Free oxylipins in the liver of C3H mice with normal copper metabolism

Oxylipins are signalling lipids made by oxidising polyunsaturated fatty acids such as arachidonic, linoleic, eicosapentaenoic and docosahexaenoic acid. They arise through cyclooxygenases, lipoxygenases, cytochrome P450 enzymes and non-enzymatic free-radical oxidation. Liver from 16-week-old male and female C3H mice fed a standard chow was extracted with methanol and measured against a fixed targeted panel of non-esterified oxylipins. These mice are the normal-copper control strain for the toxic milk model of Wilson disease.

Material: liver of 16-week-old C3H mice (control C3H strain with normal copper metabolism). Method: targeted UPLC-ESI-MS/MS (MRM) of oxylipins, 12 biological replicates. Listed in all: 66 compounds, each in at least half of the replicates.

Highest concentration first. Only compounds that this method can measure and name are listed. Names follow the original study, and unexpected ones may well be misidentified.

  14,15-DiHETrE
  13-HODE
  14,15-DiHETE
  12,13-EpOME
  9-HODE
  9,10-Dihydroxystearic acid
  19,20-DiHDPA
  12,13-DiHOME
  8,9-DiHETrE
  9,10-Epoxystearic acid
  14-HDHA
  17,18-DiHETE
  17-HDHA
  12-HETE
  9,12,13-Trihydroxyoctadec-10-enoic acid
  15-HETE
  5,6-DiHETrE
  20-HETE
  15,16-DiHODE
  12-HEPE
  5-HETE
  9-OxoODE
  Leukotriene B5
  11-HETE
  11,12-DiHETrE
  5-HEPE
  13-OxoODE
  9-HETE
  18-(3-Ethyloxiran-2-yl)octadeca-4,7,10,13,16-pentaenoic acid
  4-HDHA
  5-OxoETE
  8-HETE
  9-HEPE
  12,13-Epoxy-11-oxo-9-octadecenoic acid
  TXB2
  15-Keto-prostaglandin E2
  9,10-DiHOME
  9,10-EpOME
  9,10-DiHODE
  17,18-EpETE
  9-HOTrE
  8,9-EET
  15,16-EpODE
  11,12-EET
  Prostaglandin E3
  15-OxoETE
  9-Nitrooleic acid
  6-Keto-prostaglandin F1alpha
  14,15-EpETE
  11-Hydroxy-14,15-EET
  16,17-EpDPE
  5,6,15-Trihydroxyeicosa-7,9,11,13-tetraenoic acid
  12,13-DiHODE
  15-Deoxy-delta-12,14-prostaglandin J2
  13-HOTrE
  11,12-EpETE
  Prostaglandin F2alpha
  9,10-EpODE
  Prostaglandin E2
  8,15-DiHETE
  10-Nitrolinoleic acid
  12,13-EpODE
  10-Nitrooleic acid
  Prostaglandin E1
  LTB4
  6-trans-Leukotriene B4

Vicinal diols such as 14,15-DiHETrE, 19,20-DiHDPA and 12,13-DiHOME rank near the top. These are formed when soluble epoxide hydrolase acts on cytochrome P450 epoxides, an abundant activity in liver. Linoleic acid alcohols (13-HODE, 9-HODE) and the epoxide 12,13-EpOME are also prominent. Prostaglandins and leukotrienes are low in this tissue.